**Drosophila melanogaster Aats-his Histidine--tRNA ligase**

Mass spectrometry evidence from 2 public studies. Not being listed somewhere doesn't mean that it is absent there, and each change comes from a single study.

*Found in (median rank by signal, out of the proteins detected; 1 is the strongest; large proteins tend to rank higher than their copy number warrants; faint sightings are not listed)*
whole body  #1200 of 3100 (1 study)

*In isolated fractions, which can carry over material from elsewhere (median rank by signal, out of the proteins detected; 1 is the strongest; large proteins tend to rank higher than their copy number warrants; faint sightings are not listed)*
L2-4 cells, cytoplasm  #340 of 3300 (1 study)
L2-4 cells, membranes  #530 of 3900 (1 study)
L2-4 cells, soluble nuclear extract  #750 of 3800 (1 study)
L2-4 cells, chromatin  #950 of 3400 (1 study)